== SAUSA300_2304 (Putative membrane protein) in Staphylococcus aureus ==

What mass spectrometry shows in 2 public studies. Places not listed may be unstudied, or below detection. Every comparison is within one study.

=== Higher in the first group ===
  Staphylococcus aureus USA300 Lac (JE2) cells | 6 µM L15 (5 h) vs DMSO | 2.4x (n=4)

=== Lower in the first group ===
  cells of Staphylococcus aureus USA300 LAC grown in TSB | 6 h vs 3 h of growth | 1.9x (n=4)
  cells of Staphylococcus aureus USA300 LAC grown in TSB | 16 h vs 3 h of growth | 1.7x (n=4)